# Mus musculus Sorting nexin-29 (Snx29)

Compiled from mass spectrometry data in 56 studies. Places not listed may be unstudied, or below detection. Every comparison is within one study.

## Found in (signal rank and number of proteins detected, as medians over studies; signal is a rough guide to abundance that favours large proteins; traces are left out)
* pelvis  no. 1200 of 6100 (1 study)
* kidney tubules  no. 1700 of 6100 (2 studies, 1600 to 1800)
* femur  no. 2100 of 6200 (1 study)
* activated B cells  no. 2300 of 7800 (2 studies, 1600 to 3000)
* bone marrow-derived macrophages  no. 3300 of 7100 (4 studies, 2600 to 5400)
* kidney  no. 3300 of 6300 (12 studies, middle half 2900 to 4000)
* liver  no. 4100 of 8700 (4 studies, 1600 to 5700)
* glomeruli  no. 4500 of 9700 (1 study)
* immortalized macrophages  no. 3200 of 4900 (1 study)
* cortical neurons  no. 4200 of 7700 (2 studies, 3900 to 4500)
* MH22a cells  no. 3800 of 6300 (1 study)
* podocytes  no. 4200 of 7400 (1 study)
* mast cells  no. 4100 of 6600 (1 study)
* microglia  no. 4200 of 6700 (6 studies, 2400 to 6100)
* primary neurons  no. 5000 of 9200 (1 study)
* cultured microglia  no. 4500 of 7000 (1 study)
* liver sinusoidal endothelial cells  no. 4500 of 6500 (1 study)
* IMG microglial cells  no. 4900 of 7700 (2 studies, 4800 to 5000)
* kidney glomerulus  no. 6000 of 8800 (1 study)
* thalamus  no. 6100 of 8800 (1 study)
* lung  no. 6700 of 9700 (1 study)

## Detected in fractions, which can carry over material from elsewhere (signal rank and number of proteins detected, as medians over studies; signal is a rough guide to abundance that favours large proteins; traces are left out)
* blood plasma, extracellular vesicles  no. 380 of 1500 (1 study)

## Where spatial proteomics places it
* cytoplasm  liver

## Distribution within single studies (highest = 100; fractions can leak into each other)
* kidney 100, liver 48, brain 39
* fractions of neural stem cells: cytosol 100, whole 47, nucleus 6

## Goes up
* primary B cells from mouse lymph nodes, activated in culture | LPS + IL-4 stimulation vs naive | 10× (n=3)
* primary B cells from mouse lymph nodes, activated in culture | rapamycin vs no rapamycin, both with anti-IgM + anti-CD40 + IL-4 | 4.5× (n=3)
* CD19+ B cells sorted from lymph nodes of adult C57BL/6 mice | LPS and IL-4 (24 h) vs naive | 3.6× (n=3)
* B cells purified from lymph nodes of adult C57BL/6 mice | anti-CD40 + IL-4 (40 h) vs naive | 2.1× (n=3)
* membrane fraction of bone marrow cells from INR leukemic mice co-cultured with bone marrow endothelial cells | Compound 27 Elovl1 inhibitor (7 days) vs vehicle | 1.6× (n=3)
* medium conditioned for 24 h by gonadal white adipose tissue adipocytes from high-fat-diet-fed mice | medium from Atg7 knockout adipocytes vs medium from wild type adipocytes, both on high-fat diet | 1.8× (n=4)
* primary hepatocytes isolated from mouse liver, cultured | Lrrc58 siRNA A vs scramble siRNA | 1.7× (n=5)
* immortalized adult-derived mouse microglial (IMG) cells | interleukin-4 (24 h) vs untreated, in wild type cells | 1.6× (n=3)
* immortalized adult-derived mouse microglial (IMG) cells | interleukin-4 (24 h) vs untreated, in Kdm5b knockout cells | 1.5× (n=3)
* immortalized mouse macrophages (wild type) | LPS (24 h) vs untreated | 2.1× (n=3)
* back skin of adult mice | cligosiban vs vehicle gel, both with imiquimod | 2.2× (n=6)

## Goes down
* primary B cells from mouse lymph nodes | activated vs naive | 4.7× (n=3)
* B cells purified from lymph nodes of adult C57BL/6 mice | anti-CD40 (40 h) vs naive | 3.7× (n=3)
* B cells purified from lymph nodes of adult C57BL/6 mice | anti-IgM (40 h) vs naive | quantified only in naive (n=3)
* B cells purified from lymph nodes of adult C57BL/6 mice | anti-IgM + anti-CD40 (40 h) vs naive | quantified only in naive (n=3)
* B cells purified from lymph nodes of adult C57BL/6 mice | anti-IgM + anti-CD40 + IL-4 (40 h) vs naive | 4.4× (n=3)
* B cells purified from lymph nodes of adult C57BL/6 mice | anti-IgM + IL-4 (40 h) vs naive | 2.3× (n=3)
* brain of C57BL/6J mice | 4 weeks vs 1 week of age | 2.5× (n=9)
* immortalized adult-derived mouse microglial (IMG) cells | LPS (24 h) vs untreated, in wild type cells | 1.9× (n=3)
* immortalized adult-derived mouse microglial (IMG) cells | LPS (24 h) vs untreated, in Kdm5b knockout cells | 2× (n=3)
* liver of mice fed a choline-deficient, L-amino acid-defined, high-fat diet | CGI-58 ASO vs control ASO, both on CDAHFD | 1.6× (n=6)
* cultured primary mouse mast cells | IgE, IL-4 and IL-33 vs untreated | 1.5× (n=4)
* CD11b-positive microglia isolated from cerebrum of mice | APP NL-G-F knock-in vs wild type, 12 months old | 1.5× (n=3)
* oocytes isolated from mouse ovaries | postnatal day 5 vs day 2 | quantified only in P2 (n=6)

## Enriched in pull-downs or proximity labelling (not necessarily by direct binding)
* immunoprecipitates from E11.5 mouse embryos | IFT140 pull-down vs GFP control pull-down, in wild-type embryos | 5.3× (n=6)

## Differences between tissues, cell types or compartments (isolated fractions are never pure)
* Mus musculus | kidney vs brain | 2.5× higher (n=2)
* mouse neural stem cells | nucleus vs whole cell input | 8.3× lower (n=4)
* mouse neural stem cells | nucleus vs cytosol | 17× lower (n=4)

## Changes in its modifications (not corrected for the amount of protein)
* S815 phosphorylation (Q9D3S3): mouse 3T3-L1 adipocytes differentiated in culture | chronic insulin vs untreated, both insulin-stimulated | 3.3× lower (n=4)
* S815 phosphorylation (Q9D3S3): mouse 3T3-L1 adipocytes differentiated in culture | dexamethasone vs untreated, both insulin-stimulated | 2.4× lower (n=4)
* S815 phosphorylation (Q9D3S3): mouse Ba/F3 pro-B cells expressing JAK2 | ruxolitinib and EPO vs EPO alone, wild-type JAK2 | 1.7× higher (n=4)
* S815 phosphorylation (Q9D3S3): mouse Ba/F3 pro-B cells expressing JAK2 V617F | MEK inhibitor vs DMSO | quantified only in MEK inhibitor (n=4)
* S815 phosphorylation (Q9D3S3): mouse Ba/F3 cells expressing FLT3-ITD with the insertion in the juxtamembrane domain | quizartinib (24 h) vs untreated | 1.9× higher (n=4)
* S815 phosphorylation (Q9D3S3): quiescent primary lung fibroblasts from mice, grown to confluence in culture | 32 °C vs 37 °C, both in 350 mOsm/l medium | 1.6× higher (n=2)